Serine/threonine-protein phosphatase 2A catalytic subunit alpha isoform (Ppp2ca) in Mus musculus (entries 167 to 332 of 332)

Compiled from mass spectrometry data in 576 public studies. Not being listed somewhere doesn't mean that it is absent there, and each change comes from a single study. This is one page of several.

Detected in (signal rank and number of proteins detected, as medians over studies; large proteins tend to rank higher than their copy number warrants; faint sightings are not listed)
* spermatogonia [rank 1300 of 5900 (2 studies, 880 to 1800)]
* morula [rank 860 of 2400 (4 studies, 670 to 1200)]
* Hoxb8-derived neutrophils [rank 1100 of 3900 (1 study)]
* sublingual gland [rank 1100 of 3900 (1 study)]
* hepatocytes [rank 1600 of 7100 (2 studies, 1500 to 1600)]
* lens [rank 1000 of 3100 (2 studies, 850 to 1200)]
* liver [rank 1300 of 5200 (62 studies, middle half 1000 to 1800)]
* cortical GFP-negative cells [rank 1200 of 3900 (2 studies, 820 to 1500)]
* submandibular gland [rank 1200 of 3900 (1 study)]
* pulmonary artery smooth muscle cells [rank 910 of 2200 (1 study)]
* ileum (Mus musculus with Schistosoma mansoni) [rank 630 of 1100 (1 study)]
* thalamus [rank 1400 of 5200 (2 studies, 280 to 2500)]
* hypothalamus [rank 1000 of 2600 (4 studies, 870 to 1600)]
* mammary xenograft tumor (Homo sapiens with Mus musculus) [rank 1800 of 8100 (1 study)]
* peripheral nerve [rank 1100 of 2900 (1 study)]
* leukemia stem cells [rank 1600 of 6100 (2 studies, 660 to 2600)]
* neural retina [rank 1500 of 5300 (1 study)]
* Y1 cells [rank 1200 of 3400 (1 study)]
* blastocyst [rank 1400 of 4200 (3 studies, 840 to 2600)]
* muscle stem cells [rank 1700 of 5900 (2 studies, 440 to 2900)]
* round spermatids [rank 1800 of 7000 (1 study)]
* mast cells [rank 1800 of 6600 (1 study)]
* spinal cord macrophages [rank 2000 of 8400 (1 study)]
* activated B cells [rank 2000 of 7800 (2 studies, 920 to 3000)]
* pancreatic cancer cells [rank 1900 of 7100 (1 study)]
* Hoxb8 progenitor cells [rank 1600 of 4800 (1 study)]
* kidney (Mus musculus with Mouse kidney parvovirus) [rank 1100 of 2100 (1 study)]
* aorta [rank 1600 of 4600 (2 studies, 780 to 2400)]
* embryo [rank 1800 of 5400 (2 studies, 940 to 2600)]
* KPK cells [rank 1500 of 3700 (1 study)]
* Hoxb8-FL cells [rank 1300 of 2600 (1 study)]
* mammary tumor cells [rank 1300 of 2700 (1 study)]
* aortic root [rank 1200 of 2400 (1 study)]
* microglia [rank 2000 of 6300 (5 studies, 380 to 2700)]
* prostate [rank 1400 of 3100 (2 studies, 890 to 1900)]
* bone marrow [rank 1800 of 4900 (2 studies, 500 to 3100)]
* pancreatic islets [rank 2200 of 7200 (4 studies, 760 to 2700)]
* Paneth cells (Mus musculus with Salmonella enterica) [rank 1800 of 4600 (1 study)]
* NIH-3T3 cells [rank 1800 of 4300 (5 studies, 1300 to 2000)]
* spermatocytes [rank 2300 of 7000 (1 study)]
* pancreas [rank 2400 of 7900 (1 study)]
* RAW264.7 cells [rank 1900 of 4900 (3 studies, 1500 to 2700)]
* B16-F10 cells [rank 2300 of 7400 (1 study)]
* Paneth cells [rank 1900 of 4600 (1 study)]
* Pfa1 embryonic fibroblasts [rank 1200 of 1900 (1 study)]
* kidney tubules [rank 2300 of 6600 (1 study)]
* naive CD8+ T cells [rank 2000 of 4700 (2 studies, 1700 to 2400)]
* KP-1 cells [rank 1800 of 3600 (1 study)]
* blood basophils [rank 1900 of 3700 (1 study)]
* head [rank 2400 of 5800 (1 study)]
* fibroblasts [rank 2500 of 6400 (2 studies, 620 to 4400)]
* somites [rank 2700 of 7500 (1 study)]
* intestinal organoids [rank 2400 of 5300 (2 studies, 700 to 4100)]
* dorsal root ganglion [rank 2600 of 6600 (2 studies, 1900 to 3400)]
* tendon [rank 1600 of 2300 (1 study)]
* anterior presomitic mesoderm [rank 2900 of 7500 (1 study)]
* kidney medullary cells [rank 2200 of 4200 (1 study)]
* glomerulus [rank 3000 of 7400 (2 studies, 2200 to 3800)]
* cardiomyocytes [rank 2200 of 3900 (2 studies, 670 to 3700)]
* CLU177 cells [rank 2300 of 4100 (1 study)]
* lymph node T cells [rank 3000 of 7000 (1 study)]
* T-cell blasts [rank 2300 of 4100 (1 study)]
* posterior presomitic mesoderm [rank 3200 of 7400 (1 study)]
* colon epithelial cells [rank 2600 of 4700 (1 study)]
* MEF cells [rank 2800 of 5100 (1 study)]
* gastric epithelial cells [rank 2600 of 4400 (1 study)]
* ileum [rank 2400 of 3600 (2 studies, 590 to 4200)]
* NSC-34 cells [rank 3200 of 6300 (1 study)]
* small intestine epithelium [rank 2700 of 4200 (2 studies, 2500 to 3000)]
* cortical astrocytes [rank 3400 of 6500 (1 study)]
* N9 microglia [rank 3400 of 6300 (1 study)]
* sperm [rank 2800 of 4200 (1 study)]
* calvaria [rank 3100 of 4600 (1 study)]
* pelvis [rank 3700 of 6100 (1 study)]
* forearm bone [rank 3800 of 6400 (1 study)]
* femur [rank 3900 of 6200 (1 study)]
* embryo head [rank 4700 of 7400 (1 study)]

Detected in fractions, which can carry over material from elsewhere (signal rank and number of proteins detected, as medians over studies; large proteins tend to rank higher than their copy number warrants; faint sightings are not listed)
* cerebral cortex, cytosol [rank 180 of 8200 (1 study)]
* hippocampus, cytosol [rank 190 of 7800 (1 study)]
* E0771 LM2 cells, plasma membrane [rank 180 of 3300 (1 study)]
* cerebral cortex, synaptosomes [rank 320 of 8100 (1 study)]
* dermal microvascular endothelial cells, extracellular vesicles [rank 280 of 3300 (1 study)]
* hippocampus, synaptosomes [rank 340 of 5000 (3 studies, 320 to 510)]
* hippocampus, soluble fraction [rank 200 of 1500 (1 study)]
* skeletal muscle, cytosol [rank 200 of 1500 (1 study)]
* brain, synaptoneurosomes [rank 380 of 4300 (1 study)]
* RAW264.7 osteoclast-like cells, extracellular vesicles [rank 160 of 610 (1 study)]
* MIN6 cells, extracellular vesicles [rank 210 of 1100 (1 study)]
* embryonic stem cells, cytosol [rank 380 of 3300 (1 study)]
* brain, mitochondria [rank 390 of 2700 (2 studies, 350 to 430)]
* skeletal muscle, soluble fraction [rank 420 of 3100 (1 study)]
* cultured cancer cell lines, extracellular vesicles [rank 290 of 1400 (1 study)]
* striatum, synaptosomes [rank 700 of 7800 (1 study)]
* striatum, extracellular vesicles [rank 230 of 790 (1 study)]
* cerebral cortex, synaptoneurosomes [rank 410 of 2300 (1 study)]
* striatum synaptosomes, synaptosomes [rank 440 of 2500 (1 study)]
* brain, membranes [rank 550 of 3800 (2 studies, 300 to 790)]
* spinal cord, insoluble fraction [rank 550 of 3800 (1 study)]
* retina, membranes [rank 580 of 4200 (1 study)]
* cortical neuron neurites, neurites [rank 620 of 4500 (1 study)]
* TKE2 cells, extracellular vesicles [rank 320 of 1200 (1 study)]
* brain, extracellular vesicles [rank 430 of 2100 (3 studies, 73 to 840)]
* striatum, synaptic membranes [rank 510 of 2700 (2 studies, 430 to 580)]
* 4T1 cells, extracellular vesicles [rank 330 of 1100 (1 study)]
* heart left ventricle, soluble fraction [rank 660 of 3800 (1 study)]
* C2C12 cells, cytoplasm [rank 910 of 6900 (1 study)]
* cerebellum, synaptic membranes [rank 630 of 3000 (1 study)]
* brain endothelial cells, extracellular vesicles [rank 810 of 4900 (1 study)]
* frontal cortex, synaptosomes [rank 630 of 3000 (1 study)]
* neocortex, 80S ribosomes [rank 550 of 2200 (1 study)]
* embryonic stem cells, nuclear extract [rank 670 of 3200 (2 studies, 560 to 780)]
* hippocampus, synaptic membranes [rank 640 of 2900 (1 study)]
* prefrontal cortex, synaptic membranes [rank 660 of 3100 (1 study)]
* cortical neuron soma, soma [rank 920 of 5800 (1 study)]
* MC38 cells, culture medium [rank 520 of 1800 (1 study)]
* neocortex, polysomes [rank 560 of 2000 (1 study)]
* gonadal white adipocytes, culture medium [rank 1100 of 6900 (1 study)]
* 9091 pancreatic cancer cells, culture medium [rank 680 of 2700 (1 study)]
* brain microvessels, microvascular fragments [rank 1300 of 9100 (1 study)]
* pluripotent stem cells, chromatin [rank 1100 of 5600 (1 study)]
* iKras PDAC cells, OOPS organic phase [rank 740 of 2600 (1 study)]
* inferior colliculus, synaptosome-enriched P2 fraction [rank 1000 of 4700 (1 study)]
* lung, nuclear extract [rank 1300 of 7400 (1 study)]
* small intestinal epithelial cells, cytosol [rank 1100 of 4900 (1 study)]
* C2C12 cells, nucleus [rank 1300 of 5800 (1 study)]
* liver, membranes [rank 1000 of 3500 (1 study)]
* brain and spinal cord, myelin [rank 1200 of 4400 (1 study)]
* heart, membranes [rank 1200 of 4900 (1 study)]
* epiblast stem cells, chromatin [rank 1100 of 4000 (1 study)]
* embryonic stem cells, nucleus [rank 1800 of 6700 (1 study)]
* small intestinal epithelial cells, membranes [rank 1900 of 6400 (1 study)]
* bone marrow, cytoplasm [rank 2000 of 7300 (1 study)]
* bone marrow, membranes [rank 2300 of 8500 (1 study)]

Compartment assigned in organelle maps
* cytosol [E14TG2a cells, RAW264.7 cells]

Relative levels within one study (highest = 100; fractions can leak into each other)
* thymus 100, spleen 76, lung 45, kidney 13
* brain 100, liver 39, kidney 36
* dorsal spinal cord 100, paw skin 95, dorsal root ganglion 46, sciatic nerve 33
* fractions of neural stem cells: cytosol 100, whole 60, nucleus 32
* fractions of 4T1 cells: large extracellular vesicles 100, 2800 g pellet 80, small extracellular vesicles 80, blebbisomes 64, down to motile vesicles 22

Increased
* trametinib plus nintedanib (3 days) vs untreated [secreted proteins in concentrated culture supernatant of mouse 9091 pancreatic cancer cells]: 1.8× (n=3)
* 24 h 2D culture of primary hepatocytes vs whole liver [primary hepatocytes isolated from liver of adult male C57BL/6NTac mice and 2D-cultured vs liver of adult male C57BL/6NTac mice]: 5.6× (n=8)
* old vs young [back skin of mice]: 2.2× (n=4)

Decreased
* 12 weeks high-fat diet vs chow diet, in wild type [brown adipose tissue of mice]: 1.5× (n=4)
* CRM12 C. rodentium-attached cells (6 dpi) vs uninfected [EpCAM+ colonic epithelial cells sorted from distal colon of C57BL/6 mice]: 1.4× (n=3)
* interleukin-4 (24 h) vs untreated, in wild type cells [immortalized adult-derived mouse microglial (IMG) cells]: 1.6× (n=3)
* wild-type Citrobacter rodentium infection vs uninfected [intestinal epithelial cells isolated from the colon of mice]: 1.3× (n=2)
* ethanol vs untreated, in Bbs4 knockout cells [mouse kidney medullary (KM) cells]: quantified only in Bbs4 KO untreated (n=3)
* cycloheximide vs control [mouse NIH/3T3 fibroblasts]: 1.5× (n=4)

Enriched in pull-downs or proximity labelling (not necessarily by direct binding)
* wild-type bait pull-down vs control pull-down [affinity pull-downs from cultured mouse cells]: 3.6× (n=3)
* microcystin-LR beads vs empty beads, double knockout cells [microcystin-LR bead pull-downs from mouse embryonic fibroblasts]: 8.4× (n=3)
* APEX2 labeling vs APEX2-negative control [streptavidin pull-downs from medial forebrain bundle of adult mice with APEX2 expressed in dopaminergic neurons]: 2.5× (n=4)
* GFP-liprin-α1 pull-down vs GFP alone, stimulated glucose [anti-GFP pull-downs from mouse MIN6 cells expressing GFP-liprin-α1 vs anti-GFP pull-downs from mouse MIN6 cells expressing GFP]: 4.5× (n=3)
* wild-type Cplx4 peptide pull-down vs SNARE-binding-deficient mutant Cplx4 peptide pull-down [Cplx4 peptide affinity purifications from detergent extracts of adult mouse retina]: 3.3× (n=6, technical repeats)
* APEX2 labeling vs APEX2-negative control [streptavidin pull-downs from striatum of adult mice with APEX2 expressed in dopaminergic neurons]: 5.7× (n=4)
* APEX2 labeling vs APEX2-negative control [streptavidin pull-downs from ventral midbrain of adult mice with APEX2 expressed in dopaminergic neurons]: 7.3× (n=4)

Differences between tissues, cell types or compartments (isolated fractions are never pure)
* MoVes vs small EVs [extracellular vesicles from mouse 4T1 breast cancer cells]: 3.2× lower (n=3)
* MoVes vs large EVs [extracellular vesicles from mouse 4T1 breast cancer cells]: 4.9× lower (n=3)
* brain capillary fraction vs whole brain lysate [Mus musculus]: 3.4× lower (n=4)
* GFP-positive interneurons vs GFP-negative cells, both sham [Mus musculus]: 2.9× higher (n=6)
* dorsal spinal cord vs dorsal root ganglia [Mus musculus]: 2.1× higher (n=6)
* kidney vs brain [Mus musculus]: 2.8× lower (n=2)
* liver vs brain [Mus musculus]: 2.6× lower (n=2)
* lung vs kidney [Mus musculus]: 2.9× higher (n=3)
* lung vs liver, ZT7 [Mus musculus nuclear extract]: 3.9× higher (n=3)
* nucleus vs whole cell input [mouse neural stem cells]: 1.9× lower (n=4)
* nucleus vs cytosol [mouse neural stem cells]: 3.2× lower (n=4)